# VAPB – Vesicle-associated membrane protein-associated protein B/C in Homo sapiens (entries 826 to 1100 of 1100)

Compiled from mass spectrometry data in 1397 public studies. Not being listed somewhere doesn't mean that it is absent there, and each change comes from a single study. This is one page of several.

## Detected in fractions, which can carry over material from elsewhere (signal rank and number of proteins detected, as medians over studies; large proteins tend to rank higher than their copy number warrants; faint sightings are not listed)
• ARPE-19 cells, late endosomes: rank 190 of 2400 (1 study)
• Caco-2 cells, membranes: rank 200 of 2600 (1 study)
• hippocampus, lysis buffer extract: rank 290 of 4300 (1 study)
• HEK293T cells, lysosomes: rank 240 of 2700 (1 study)
• MCF7 cells, membrane and organelle fraction: rank 200 of 1800 (1 study)
• PNT2 cells, membranes: rank 260 of 3000 (1 study)
• SK-N-BE(2)-C cells, plasma membrane: rank 350 of 4900 (1 study)
• MCF7 cells, nucleus: rank 170 of 980 (1 study)
• lung adenocarcinoma cell lines, membranes: rank 260 of 2200 (1 study)
• N/TERT keratinocytes, cell surface: rank 300 of 2800 (1 study)
• liver, microsomes: rank 360 of 3800 (1 study)
• NB-EBC1 cells, plasma membrane: rank 420 of 5000 (1 study)
• endothelial cell-pericyte junctions, cell-cell junctions: rank 150 of 630 (1 study)
• NLF cells, plasma membrane: rank 400 of 4300 (1 study)
• HEK293F cells, microsomes: rank 360 of 3500 (1 study)
• Ewing sarcoma xenograft tumors, plasma membrane (Homo sapiens with Mus musculus): rank 270 of 1800 (1 study)
• HEK293 cells, mitochondria: rank 380 of 3400 (5 studies, 230 to 650)
• MDA-MB-231 cells, nucleus: rank 460 of 4600 (1 study)
• HEK293T cells, microsomes: rank 550 of 6400 (1 study)
• IMR-90 cells, insoluble fraction: rank 590 of 7300 (1 study)
• LS1034 cells, culture medium: rank 540 of 5700 (1 study)
• substantia nigra pars compacta, neuromelanin granules: rank 250 of 1200 (1 study)
• SUM159PT cells, lipid droplets: rank 180 of 620 (1 study)
• NCI-H358 tumoroids, extracellular matrix extract: rank 370 of 2500 (1 study)
• HAP1 cells, mitochondria: rank 390 of 2700 (1 study)
• HEK293T cells, gel filtration complex fractions: rank 310 of 1500 (1 study)
• IMR-90 cells, soluble fraction: rank 680 of 7100 (1 study)
• NCCIT cells, membranes: rank 470 of 3400 (1 study)
• THP-1 macrophages, lipid droplets: rank 330 of 1600 (1 study)
• 16HBE14o- cells, microvesicles: rank 540 of 3800 (1 study)
• MCF-7 cells, extracellular vesicles: rank 410 of 2100 (1 study)
• red blood cells, membranes: rank 300 of 1100 (1 study)
• U2OS cells, mitochondrial membranes: rank 550 of 3600 (1 study)
• PC-3 cells, membranes: rank 620 of 4600 (1 study)
• HEK293T cells, mitochondria: rank 510 of 2800 (2 studies, 390 to 620)
• MDS-L cells, nucleus: rank 470 of 2400 (1 study)
• K562 cells, lysosomes: rank 590 of 3700 (1 study)
• NCI-H358 cells in decellularized lung scaffold, extracellular matrix extract (Homo sapiens with Rattus norvegicus): rank 530 of 3000 (1 study)
• A549 cells, early endosomes (Homo sapiens with Influenza A virus): rank 840 of 7400 (1 study)
• A549 cells, late endosomes (Homo sapiens with Influenza A virus): rank 840 of 7200 (1 study)
• ARPE-19 cells, early endosomes: rank 500 of 2600 (1 study)
• fibroblasts, mitochondria: rank 480 of 2300 (1 study)
• myoblasts, membranes: rank 560 of 3000 (1 study)
• SK-N-AS cells, plasma membrane: rank 680 of 4400 (1 study)
• adipocytes, mitochondria: rank 470 of 2000 (1 study)
• fibroblasts, organelles: rank 860 of 6700 (1 study)
• fibroblasts, organelles (Homo sapiens with Murine respirovirus): rank 870 of 6700 (1 study)
• SH-SY5Y cells, extracellular neuromelanin-like granules: rank 460 of 1900 (1 study)
• spinal cord, synaptoneurosomes: rank 800 of 5500 (1 study)
• HEK293T cells, extracellular vesicles: rank 690 of 4200 (1 study)
• angular gyrus, sarkosyl-insoluble fraction: rank 930 of 7500 (1 study)
• retinal pigment epithelium, mitochondria-enriched fraction: rank 710 of 4100 (1 study)
• BxPC-3 cells, culture medium: rank 570 of 2600 (1 study)
• K562 cells, mitochondria insoluble fraction: rank 580 of 2700 (1 study)
• U2OS cells, mitochondria-enriched membranes: rank 720 of 3900 (1 study)
• retina, RIPA buffer extract: rank 790 of 4600 (1 study)
• cerebral cortex, synaptoneurosomes: rank 860 of 5400 (1 study)
• liver, low-speed pellet: rank 710 of 3600 (1 study)
• cerebral cortex, microvessels: rank 920 of 6100 (1 study)
• SiHa cells, cytoplasm: rank 550 of 2200 (1 study)
• HEK293 cells, nucleoplasm: rank 730 of 3700 (2 studies, 520 to 940)
• induced pluripotent stem cells, mitochondria-enriched membranes: rank 700 of 3300 (1 study)
• HCT116 cells, membranes: rank 680 of 3100 (2 studies, 320 to 1000)
• SH-SY5Y cells, mitochondria: rank 680 of 3000 (1 study)
• MRC-5 cells, membranes: rank 670 of 2800 (1 study)
• vascular smooth muscle cells, extracellular vesicles: rank 800 of 3900 (1 study)
• HEK293 cells, exported nanoparticle-condensate complexes: rank 670 of 2500 (1 study)
• HCT116 cells, mitochondria: rank 770 of 2700 (1 study)
• kidney organoids, cellular fraction: rank 950 of 4100 (1 study)
• U2OS cells, nucleus: rank 840 of 3100 (1 study)
• K562 cells, NP-40-soluble fraction: rank 1100 of 5400 (1 study)
• pancreatic cancer cell lines, cell surface: rank 950 of 3600 (1 study)
• 16HBE14o- cells, microvesicles (Homo sapiens with Mycobacteroides abscessus): rank 1100 of 4500 (1 study)
• HEK293 cells, soluble fraction: rank 1200 of 4300 (1 study)
• brain white matter, myelin: rank 1200 of 4600 (1 study)
• fibroblasts, nucleus (Homo sapiens with Murine respirovirus): rank 1500 of 6600 (1 study)
• iPSC-derived cardiac fibroblast matrix, decellularized extracellular matrix: rank 1400 of 5700 (1 study)
• fibroblasts, nucleus: rank 1500 of 6600 (1 study)
• HBEC34-KT cells, culture medium: rank 1400 of 5000 (1 study)
• foreskin fibroblasts, cytoplasm: rank 1500 of 5900 (1 study)
• engineered vascular tissue, soluble extract: rank 1900 of 8100 (1 study)
• BLaER1 cells, chromatin: rank 1400 of 4800 (1 study)
• metastatic melanoma tissue, extracellular vesicles: rank 1800 of 6000 (1 study)

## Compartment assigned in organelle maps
• endoplasmic reticulum: U2OS cells, liver, HEK293 cells, SGBS adipocytes, THP-1 cells, iNeurons, CFBE41o- cells, A549 cells
• cytoplasm (UniProt gives endoplasmic reticulum): MRC-5 cells, fibroblasts

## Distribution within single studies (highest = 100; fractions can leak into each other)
• upper aerodigestive tract cancer cell lines 100, biliary tract cancer cell lines 93, prostate cancer cell lines 81, urinary tract cancer cells 76, down to haematopoietic and lymphoid cancer cell lines 31
• hCMEC/D3 cells crude membranes 100, hCMEC/D3 cells plasma membrane 78, HBMEC/ciB cells crude membranes 61, HBMEC/ciB cells plasma membrane 34
• SK-BR-3 cells 100, MCF7 cells 84, HCC1954 cells 71, LCC2 cells 56, down to BT-549 cells 38
• HCC1419 cells 100, MCF7 cells 70, BT-20 cells 65, MDA-MB-157 cells 56, down to CAL-51 cells 37
• SUM185PE cells 100, HCC1937 cells 100, HCC2157 cells 77, HCC1599 cells 70, down to MDA-MB-468 cells 51
• hepatocytes 100, hepatic stellate cells 34, liver sinusoidal endothelial cells 20, Kupffer cells 17
• HT-29 cells 100, RKO cells 41, induced pluripotent stem cells 35
• MCF7 cells 100, BT-20 cells 91, T47D cells 86, HCC1937 cells 77, down to MDA-MB-415 cells 17
• NB4 cells 100, RS4;11 cells 100, ME-1 cells 99, Kasumi-1 cells 82, down to ML-2 cells 21
• SK-MEL-3 cells 100, RPMI-7951 cells 42, SK-MEL-1 cells 40, G-361 cells 27, down to SH-4 cells 17
• SU.86.86 cells 100, KYSE-270 cells 78, COR-L24 cells 58, TT cells 46
• CAL-33 cells 100, SK-N-AS cells 38, HEK293T cells 27, Jurkat cells 21
• adipocytes 100, white adipose tissue 81, stromal vascular fraction 41
• SNU-182 cells 100, PH5CH hepatocytes 94, SNU-387 cells 88, HuH-6 cells 82, down to HLF cells 50
• MCF7 cells 100, NCI-H2030 cells 61, LPS141 cells 46, SK-MEL-2 cells 45, down to Jurkat cells 23
• SW1990 cells 100, HPAC cells 59, Panc 10.05 cells 55, AsPC-1 cells 51, down to MIA PaCa-2 cells 21
• PH5CM-LTb1 cells 100, PH5CH-LTm cells 87, SNU-182 cells 87, PH5CH cells 81, down to HLF cells 43
• CaOV3 cells 100, KURAMOCHI cells 74, NIH:OVCAR-3 cells 65, JHOC-5 cells 56, down to ES-2 cells 37
• fractions of HEK293T cells: REEP5-positive ER membrane vesicles 100, microsomes 8, whole 3
• fractions of HEK293T cells: SEC61b-positive ER membrane vesicles 100, microsomes 17, whole 6
• fractions of MDA-MB-231 cells: blebbisomes 100, motile vesicles 97, large extracellular vesicles 74, small extracellular vesicles 36

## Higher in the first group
• adrenal gland tissue from children; adrenocortical tumour vs normal adrenal tissue: 1.6x (n=32)
• primary B cells isolated from human peripheral blood and cultured; EBV infection (7 days) vs uninfected: 1.3x (n=3)
• primary B cells isolated from human peripheral blood and cultured; EBV infection (14 days) vs uninfected: 1.4x (n=3)
• cultured human cells (FamC set); Torin plus ATR inhibitor vs Torin alone: 1.3x (n=4)
• extracellular matrix purified from cultured human dermal fibroblasts with inducible shRNA, treated with sorbitol; doxycycline-induced anti-PRSS35 shRNA vs anti-PRSS35 shRNA without doxycycline (DMSO): 1.6x (n=3)
• human neocortex-derived neuroepithelial stem cell cultures; 90 days of differentiation vs undifferentiated stem cells: 1.5x (n=3)
• esophageal biopsies from humans; Barrett's esophagus vs normal esophagus: 2x (n=5)
• human induced pluripotent stem cells undergoing hepatogenic differentiation; day 12 of hepatogenic differentiation vs day 0 undifferentiated: 1.6x (n=4)
• human induced pluripotent stem cells undergoing hepatogenic differentiation; day 12 of HC3X differentiation vs day 0 undifferentiated: 1.8x (n=4)
• human induced pluripotent stem cells undergoing hepatogenic differentiation; day 20 of HC3X differentiation vs day 0 undifferentiated: 1.7x (n=4)
• human HT-1080 cells; PSTK knockout vs wild type, both treated with BSO: 1.6x (n=5)
• human Huh7 hepatoma cells; MERS-CoV infection (24 h) vs mock: 1.4x (n=3)
• proliferative early-passage human IMR90 lung fibroblasts; Inflachromene (5 days) vs untreated: 1.6x (n=3)
• induced hepatocytes differentiated from human iPSCs in culture vs human induced pluripotent stem cells; induced hepatocytes vs iPSCs, both control: 1.9x (n=5)
• human hiPSC-derived Ngn2-induced neurons vs human hiPSCs; Ngn2-induced neurons (18 days) vs hiPSCs: 1.8x (n=2)
• H9 human embryonic stem cells differentiating into induced neurons by NGN2 induction; day 2 vs day 0 of neuronal differentiation: 1.4x (n=2)
• H9 human embryonic stem cells differentiating into induced neurons by NGN2 induction; day 4 vs day 0 of neuronal differentiation: 1.4x (n=2)
• H9 human embryonic stem cells differentiating into induced neurons by NGN2 induction; day 6 vs day 0 of neuronal differentiation: 1.6x (n=2)
• H9 human embryonic stem cells differentiating into induced neurons by NGN2 induction; day 8 vs day 0 of neuronal differentiation: 1.9x (n=2); this study has 6 more such comparisons
• human iPSC-derived NGN2-induced glial-free excitatory neurons (igNeurons) differentiated from iPSCs; 9 days of differentiation vs undifferentiated iPSCs: 2.2x (n=3)
• human iPSC-derived NGN2-induced glial-free excitatory neurons (igNeurons) differentiated from iPSCs; day 40 neurons vs undifferentiated iPSCs: 2.3x (n=3)
• human H9 embryonic stem cell-derived induced neurons at day 20 of differentiation; ATG12 knockout vs wild type: 1.3x (n=4)
• human iPSC-derived cells carrying doxycycline-inducible NGN2, cultured feeder-free; day 7 of neuronal induction vs undifferentiated iPSCs: 1.5x (n=3)
• human iPSC-derived cells carrying doxycycline-inducible NGN2, cultured feeder-free; day 14 of neuronal induction vs undifferentiated iPSCs: 1.6x (n=3)
• small extracellular vesicles from the supernatant of human iPSC-derived astrocytes; JC polyomavirus infection (day 21) vs mock infection: 1.7x (n=4)
• small extracellular vesicles from the supernatant of human iPSC-derived astrocytes; JC polyomavirus infection (day 28) vs mock infection: 1.7x (n=4)
• human KOLF2.1J iPSCs differentiated into neurons in culture; day 7 of neuronal differentiation vs undifferentiated iPSCs: 1.8x (n=5)
• human KOLF2.1J iPSCs differentiated into neurons in culture; day 10 of neuronal differentiation vs undifferentiated iPSCs: 2.4x (n=5)
• human KOLF2.1J iPSCs differentiated into neurons in culture; day 14 of neuronal differentiation vs undifferentiated iPSCs: 2.7x (n=5)
• human KOLF2.1J iPSCs differentiated into neurons in culture; day 21 of neuronal differentiation vs undifferentiated iPSCs: 2.8x (n=5)
• human KOLF2.1J iPSCs differentiated into neurons in culture; day 28 of neuronal differentiation vs undifferentiated iPSCs: 2.4x (n=5)
• human NGN3-inducible iPSC-derived neurons (NGN3m line) differentiated in culture; day 5 vs day 0 of doxycycline-induced NGN3 differentiation: 1.5x (n=3)
• human Ff-I01 iPSCs differentiated into hepatocyte-like cells in 2D culture; day 4 of differentiation vs day 0 iPSCs: 1.9x (n=2)
• human Ff-I01 iPSCs differentiated into hepatocyte-like cells in 2D culture; day 7 of differentiation vs day 0 iPSCs: 2.9x (n=3)
• human Ff-I01 iPSCs differentiated into hepatocyte-like cells in 2D culture; day 9 of differentiation vs day 0 iPSCs: 2x (n=3)
• human Ff-I01 iPSCs differentiated into hepatocyte-like cells in 2D culture; day 11 of differentiation vs day 0 iPSCs: 2.1x (n=3); this study has 3 more such comparisons
• lysosomes isolated by Lyso-IP from human K562 CRISPRi cells (total lysosomal extract); ATP6V1E1 knockdown vs non-targeting control: 1.3x (n=3)
• fresh-frozen tumour tissue from patients with liver or bile duct cancers; hepatocellular carcinoma vs intrahepatic cholangiocarcinoma on normal liver: 1.6x (n=6)
• human LN-229 glioblastoma cells stably expressing shRNA; HOTAIRM1 shRNA knockdown vs non-target shRNA: 1.6x (n=4)
• human LUHMES cells differentiated towards neurons in culture; day 15 of differentiation vs day 0, wild type: 2.2x (n=3)
• monocyte-derived myeloid cells from healthy human blood donors vs monocytes from healthy human blood donors; M1 macrophages vs monocytes: 2.2x (n=3)
• monocyte-derived myeloid cells from healthy human blood donors vs monocytes from healthy human blood donors; M2 macrophages vs monocytes: 1.8x (n=3)
• human MCF10A cells; TGF-β1 (10 days) vs untreated: 1.3x (n=2)
• mitochondria isolated from human MCF-7 cells; hypoxia (1% O2) vs normoxia: 2.1x
• human MCF7 breast cancer cells; STARD7 shRNA knockdown vs control shRNA: 1.7x (n=3)
• human MCF7 breast cancer cells; tamoxifen-resistant (TAMR) vs parental, both serum-starved and unstimulated: 1.6x (n=3)
• human MDA-MB-231 breast cancer cells; palbociclib (7 days) vs DMSO, in serum-containing medium: 1.5x (n=2)
• human MDA-MB-231 breast cancer cells; palbociclib (7 days) vs DMSO, serum-free medium for the last 24 h: 1.5x (n=3)
• serum-free culture medium of human MDA-MB-231 breast cancer cells; palbociclib (7 days) vs DMSO: 1.6x (n=3)
• human MO3.13 oligodendroglial cell line; PMA vs untreated: 1.6x (n=3)
• primary human myotubes differentiated in culture from skeletal muscle myoblasts in serum-free medium; day 10 vs day 1 of differentiation, with IGF1: 1.6x (n=4)
• 3D neural stem cell spheroids derived from human SBAD2 iPSCs by neural induction vs human SBAD2 induced pluripotent stem cells; day 21 neural stem cells vs day 0 iPSCs: 1.5x (n=5)
• human PANC-1 pancreatic carcinoma cells; vvDD-IL2 vaccinia virus infection vs mock: 1.3x (n=4)
• human PaTu-8902 pancreatic cancer cells; 500 nM brequinar (7 days) vs DMSO: 1.3x (n=3)
• human PaTu-8902 pancreatic cancer cells; 5 uM brequinar (7 days) vs DMSO: 1.4x (n=3)
• erythrocyte membrane vesicles extruded from ghosts of human donor erythrocytes; blood frozen at -80 °C for 21 days vs fresh, extruded vesicles: 2.7x (n=3)
• human ReNcell neural stem cells differentiated into neurons; day 3 vs day 0 of neuronal induction, 2D culture: 1.4x (n=2)
• human ReNcell neural stem cells differentiated into neurons; day 8 vs day 0 of neuronal induction, 2D culture: 1.8x (n=2)
• human ReNcell neural stem cells differentiated into neurons; day 18 vs day 0 of neuronal induction, 2D culture: 2x (n=2)
• human SH-SY5Y neuroblastoma cells; retinoic acid in 10% FBS for 6 days vs undifferentiated: 2.6x (n=3)
• human SH-SY5Y neuroblastoma cells; retinoic acid then retinoic acid plus TPA in 10% FBS for 6 days vs undifferentiated: 2.2x (n=3)
• human SH-SY5Y neuroblastoma cells; retinoic acid in 3% FBS for 6 days vs undifferentiated: 1.8x (n=3)
• human SH-SY5Y neuroblastoma cells; differentiation for 10 days vs undifferentiated, wild type: 1.6x (n=3)
• human SU-DHL-6 diffuse large B cell lymphoma cells; DOT1L inhibitor plus EZH2 inhibitor vs DMSO: 1.5x (n=4)
• patient-derived SU-DIPGXIII diffuse midline glioma cells; FB23-2 (8 µM, 24 h) vs DMSO: 2.3x (n=3)
• human SW620 colorectal cancer cells; oxaliplatin vs untreated, both with OGT knockdown: 1.5x (n=3)
• PMA-differentiated human THP-1 macrophages vs human THP-1 cells; PMA-differentiated M0 macrophages vs undifferentiated THP-1 monocytes: 1.7x (n=3)
• human U-2 OS osteosarcoma cells; CPSF6 knockdown vs non-silencing control, both at 37 °C: 1.7x (n=4)
• human U-2 OS osteosarcoma cells; CPSF6 knockdown vs non-silencing control, both at 39 °C: 1.5x (n=4)
• culture supernatant of human U937 cells; IDN-6556 added to TNF plus Smac mimetic (7 h): 4.6x (n=4)

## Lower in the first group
• human 22Rv1 prostate cancer cells vs human RWPE-1 benign prostate epithelial cells; 22Rv1 prostate cancer cells vs benign RWPE-1 cells, both in MEM: 1.9x (n=3)
• brain microvessels isolated from post-mortem human cortex; development group (neonates and infants) vs children and adults: 1.7x (n=10)
• human HT-29 colorectal adenocarcinoma cells; 25 µM mitragynine (24 h) vs DMSO vehicle: 1.5x (n=5)
• infrarenal abdominal aorta tissue from human adults; aneurysm tissue without thrombus vs control aorta: 1.6x (n=5)
• human iPSC-derived (KOLF2.1J) neurons differentiated for 21 days; H1N1 (MOI 5, 5 days) vs mock infection: 1.6x (n=3)
• human iPSC-derived (KOLF2.1J) neurons differentiated for 21 days; HSV-1 (MOI 0.1, 5 days) vs mock infection: 1.7x (n=3)
• human iPSC-derived (KOLF2.1J) neurons differentiated for 21 days; HSV-1 (MOI 1, 5 days) vs mock infection: 1.7x (n=3)
• liver tissue from patients with hepatocellular carcinoma; hepatocellular carcinoma tumor vs adjacent non-tumor tissue: 1.5x (n=124)
• human LM3 hepatocellular carcinoma cells; MALAT1 knockdown vs negative control: 1.8x (n=3)
• human LNCaP prostate cancer cells vs human RWPE-1 benign prostate epithelial cells; LNCaP prostate cancer cells vs benign RWPE-1 cells, both in MEM: 1.8x (n=3)
• human MCF7 breast cancer cells; miR-200c knockout vs wild type, both treated with 5 µM doxorubicin for 6 h: 1.9x (n=3)
• human MCF-7 breast cancer cells FACS-sorted from 3D spheroids; co-culture with neural progenitor cells vs spheroids alone: 1.6x (n=4)
• human PC3 prostate cancer cells vs human RWPE-1 benign prostate epithelial cells; PC3 prostate cancer cells vs benign RWPE-1 cells, both in MEM: 1.5x (n=3)
• sonicate fluid from arthroplasty components removed at revision surgery from people; periprosthetic joint infection vs non-infectious arthroplasty failure: 1.8x (n=24)
• human THP-1 cells; Semliki Forest virus infection vs mock: 1.6x (n=4)

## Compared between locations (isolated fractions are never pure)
• Homo sapiens; primary adipocytes vs stromal vascular fraction: 2.4x higher (n=7)
• guanidine-HCl extracts of thoracic aortic aneurysm tissue from patients; heparin cation exchange peak vs protein extract: 5.5x higher (n=4)
• archival FFPE triple-negative breast cancer tissue, laser-microdissected cellular neighborhoods; immune-enriched vs tumor-enriched cellular neighborhood: 1.8x lower (n=4)
• Homo sapiens CD4+ T cells; membrane/organelle fraction vs cytosol, resting cells: 6x higher (n=3)
• Homo sapiens cultured cells; nucleus vs cytoplasm in mock-infected cells: 1.6x lower (n=4)
• Homo sapiens; cultured fibroblasts vs cultured keratinocytes: 2.1x lower (n=5)
• laser-capture microdissected formalin-fixed lung tissue from humans; fibroblastic foci vs IPF alveoli: 10x higher (n=12)
• Homo sapiens; fibroblasts vs iPSCs: 1.3x higher (n=3)
• Homo sapiens HBMEC/ciB cells; plasma membrane vs crude membrane in HBMEC/ciB cells: 1.8x lower (n=3)
• Homo sapiens plasma membrane; HBMEC/ciB vs hCMEC/D3 plasma membrane: 2.2x lower (n=3)
• human HEK293T cells expressing cleavable epitope-tagged REEP5; microsomes vs cell lysate: 2.9x higher (n=3)
• human HEK293T cells expressing cleavable epitope-tagged SEC61b; microsomes vs cell lysate: 2.5x higher (n=3)
• Homo sapiens; hepatic stellate cells vs hepatocytes: 2.7x lower (n=3)
• Homo sapiens; HepG2 cells vs PH5CH hepatocytes: 1.9x lower (n=3)
• Homo sapiens; HT-29 cells vs iPSCs: 2.8x higher (n=3)
• Homo sapiens; KURAMOCHI vs OVSAHO cells: 1.5x higher (n=6)
• Homo sapiens; liver sinusoidal endothelial cells vs hepatocytes: 4.9x lower (n=3)
• Homo sapiens; MCF-7 vs HEK293 cells: 4.3x higher (n=3)
• extracellular vesicles from human MDA-MB-231 breast cancer cells; MoVes vs small EVs: 2.7x higher (n=3)
• Homo sapiens; hSYN1::dTomato+ neurons vs SOX2::EGFP+ progenitors at day 40: 1.6x higher (n=3)
• Homo sapiens; hSYN1::dTomato+ neurons vs SOX2::EGFP+ progenitors at day 60: 1.4x higher (n=3)
• Homo sapiens; hSYN1::dTomato+ neurons vs SOX2::EGFP+ progenitors at day 90: 1.4x higher (n=3)
• Homo sapiens; hSYN1::dTomato+ neurons vs SOX2::EGFP+ progenitors at day 120: 1.4x higher (n=3)
• Homo sapiens; stroma vs tumor epithelium: 2.2x lower (n=15)
• Homo sapiens; PC3 vs 22RV1 cells, both vehicle controls in full medium: 1.6x lower (n=2)
• human SW480 colorectal cancer cells; large extracellular vesicles vs cell lysate: 2.8x lower (n=3)
• human SW480 colorectal cancer cells; small membrane-bound remnants vs cell lysate: 1.8x lower (n=3)
• human SW620 colorectal cancer cells; large extracellular vesicles vs cell lysate: 3.1x lower (n=3)
• Homo sapiens trophectoderm stem cells; extracellular vesicles vs whole cell lysate: 3.6x lower (n=6)
• Homo sapiens; whole adipose tissue vs stromal vascular fraction: 2.1x higher (n=7)

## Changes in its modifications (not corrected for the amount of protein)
• K147 ubiquitylation (GlyGly on lysine) (O95292): left atrial appendage tissue of patients undergoing cardiac valve surgery; atrial fibrillation vs sinus rhythm: 1.9x lower (n=3)
• S146 phosphorylation (O95292): human PANC-1 pancreatic carcinoma cells; vvDD-IL2 vaccinia virus infection vs mock: 1.8x higher (n=4)
• S154 phosphorylation (O95292): human PANC-1 pancreatic carcinoma cells; vvDD-IL2 vaccinia virus infection vs mock: 1.6x higher (n=4)
• S156 phosphorylation (O95292): human 59M ovarian cancer cells; CT45 siRNA vs control siRNA, carboplatin: 1.8x lower (n=4)
• S156 phosphorylation (O95292): human BL-2 Burkitt lymphoma cells; 30 min anti-IgM stimulation vs unstimulated, both with DMSO solvent: 2.1x higher (n=2)
• S156 phosphorylation (O95292): human DLD-1 cells; 10% serum (10 min) vs untreated: 1.7x higher (n=4)
• S156 phosphorylation (O95292): human HaCaT cells; 10% serum (10 min) vs untreated: 2x higher (n=4)
• S156 phosphorylation (O95292): human MCF7 breast cancer cells; long-term estrogen-deprived (LTED) vs parental, both serum-starved and unstimulated: 3.8x higher (n=3)
• S156 phosphorylation (O95292): human PANC-1 pancreatic carcinoma cells; vvDD-IL2 vaccinia virus infection vs mock: 1.4x higher (n=4)
• S156 phosphorylation (O95292): human retinal pigment epithelial cells; okadaic acid vs untreated: 2x higher (n=3)
• S158 phosphorylation (O95292): human 5637 bladder cancer cells; hypoxia and glucose deprivation vs normoxia and glucose-replete: 3.3x higher (n=3)
• S158 phosphorylation (O95292): human A549-ACE2 cells; SARS-CoV-2 infection (24 h) vs mock: 3x higher (n=3)
• S158 phosphorylation (O95292): human BL-2 Burkitt lymphoma cells; 30 min anti-IgM stimulation vs unstimulated, both with DMSO solvent: 2.8x higher (n=2)
• S158 phosphorylation (O95292): washed blood platelets from healthy adult volunteers; CRP-XL (10 µg/ml, 5 min) vs resting: 4.1x higher (n=5)
• S158 phosphorylation (O95292): human coronary artery endothelial cells in culture; VEGFA (15 min) vs untreated: quantified only in VEGFA 15 min (n=4)
• S158 phosphorylation (O95292): human coronary artery endothelial cells in culture; VEGFA (25 ng/ml, 15 min) vs untreated: 8.5x higher (n=4)
• S158 phosphorylation (O95292): human DLD-1 cells; 10% serum (10 min) vs untreated: 1.9x higher (n=4)
• S158 phosphorylation (O95292): human HaCaT cells; 10% serum (10 min) vs untreated: 2.6x higher (n=4)
• S158 phosphorylation (O95292): human HCT116 cells; Salmonella infection (30 min) vs uninfected: 2x higher (n=3)
• S158 phosphorylation (O95292): human HCT116 cells; Salmonella infection for 2 h vs 30 min: 2x lower (n=3)
• S158 phosphorylation (O95292): human Jurkat T cells; activation for 15 min vs unstimulated: 4.1x higher (n=3)
• S158 phosphorylation (O95292): human Jurkat T cells; activation for 6 h vs unstimulated: 1.7x higher (n=3)
• S158 phosphorylation (O95292): human Jurkat T cells; activation for 18 h vs unstimulated: 1.6x higher (n=3)
• S158 phosphorylation (O95292): human PANC-1 pancreatic carcinoma cells; vvDD-IL2 vaccinia virus infection vs mock: 1.7x higher (n=4)
• S158 phosphorylation (O95292): human retinal pigment epithelial cells; okadaic acid vs untreated: 1.3x higher (n=3)
• S158 phosphorylation (O95292): human skin-derived mast cells cultured from skin; SCF (30 min) vs untreated: 1.8x higher (n=3)
• S158 phosphorylation (O95292): human skin-derived mast cells cultured from foreskin tissue; SCF (30 min) vs untreated: 1.8x higher (n=3)
• S158 phosphorylation (O95292): human SW-480 colorectal adenocarcinoma cells; LB-100 (4 µM, 12 h) vs untreated: 1.8x higher (n=4)
• S158 phosphorylation (O95292): human U2OS osteosarcoma cells; ionizing irradiation vs untreated, urea lysis: 1.7x higher (n=3)
• S158 phosphorylation (O95292): human U2OS osteosarcoma cells; ionizing irradiation vs untreated, RNA-Bee lysis: 1.7x higher (n=3)
• S159 phosphorylation (O95292): human BL-2 Burkitt lymphoma cells; 30 min anti-IgM stimulation vs unstimulated, both with DMSO solvent: 1.9x higher (n=2)
• S159 phosphorylation (O95292): human PANC-1 pancreatic carcinoma cells; vvDD-IL2 vaccinia virus infection vs mock: 1.6x higher (n=4)
• S159 phosphorylation (O95292): human pluripotent stem cells differentiating into cerebral organoids; 4 days vs 0 min of differentiation: 1.4x higher (n=4)
• S160 phosphorylation (O95292): human 59M ovarian cancer cells; CT45 siRNA vs control siRNA, carboplatin: 2x lower (n=4)
• S160 phosphorylation (O95292): washed blood platelets from healthy adult volunteers; CRP-XL (10 µg/ml, 5 min) vs resting: 2x higher (n=5)
• S160 phosphorylation (O95292): FACS-sorted erythroid cells from in vitro differentiation of human CD34+ hematopoietic stem and progenitor cells; orthochromatic stage vs polychromatophilic stage: 2x higher (n=4)
• S160 phosphorylation (O95292): human retinal pigment epithelial cells; USP7 inhibitor (2 h) vs untreated: 1.6x lower (n=3)
• S160 phosphorylation (O95292): human pluripotent stem cells differentiating into cerebral organoids; 4 days vs 0 min of differentiation: 1.5x higher (n=4)
• S160 phosphorylation (O95292): human pluripotent stem cells differentiating into cerebral organoids; 8 days vs 0 min of differentiation: 1.5x higher (n=4)
• S204 phosphorylation (O95292): human HaCaT cells; 10% serum (10 min) vs untreated: 1.6x higher (n=4)
• S206 phosphorylation (O95292): human A549-ACE2 cells; SARS-CoV-2 infection (24 h) vs mock: 2.1x higher (n=3)
• S206 phosphorylation (O95292): human cardiac myocytes (HCM) in culture; 10% serum (10 min) vs untreated: 2.1x higher (n=4)
• S206 phosphorylation (O95292): human OVCAR5 ovarian cancer cells; cisplatin for 24 h vs untreated, V5 control cells: 1.9x higher (n=4)
• S206 phosphorylation (O95292): human pancreatic ductal adenocarcinoma cells; copanlisib plus subasumstat (24 h) vs vehicle control (24 h): 1.6x higher (n=3)
• S206 phosphorylation (O95292): human U251 glioblastoma cells; 10 µM ALGERNON (72 h) vs untreated: 2.2x higher (n=4)
• T144 phosphorylation (O95292): human PANC-1 pancreatic carcinoma cells; vvDD-IL2 vaccinia virus infection vs mock: 1.8x higher (n=4)
• T144 phosphorylation (O95292): human retinal pigment epithelial cells; okadaic acid vs untreated: 3.4x higher (n=3)
• T150 phosphorylation (O95292): human A549 cells; HBSS starvation (1 h) vs fed DMEM: 2.1x lower (n=6)
• T150 phosphorylation (O95292): human BL-2 Burkitt lymphoma cells; 30 min anti-IgM stimulation vs unstimulated, both with DMSO solvent: 2.3x lower (n=2)
• T150 phosphorylation (O95292): human HaCaT cells; 10% serum (10 min) vs untreated: 2.2x lower (n=4)
• T150 phosphorylation (O95292): human retinal pigment epithelial cells; okadaic acid vs untreated: 3.3x higher (n=3)
• T150 phosphorylation (O95292): human SW-480 colorectal adenocarcinoma cells; LB-100 (4 µM, 12 h) vs untreated: 2.6x higher (n=4)
• T164 phosphorylation (O95292): human BL-2 Burkitt lymphoma cells; 30 min anti-IgM stimulation vs unstimulated, both with DMSO solvent: 2.3x higher (n=2)
• T164 phosphorylation (O95292): human OVCAR-8 ovarian cancer cells; brigatinib (2.5 µM, 24 h) vs untreated: 2x lower (n=3)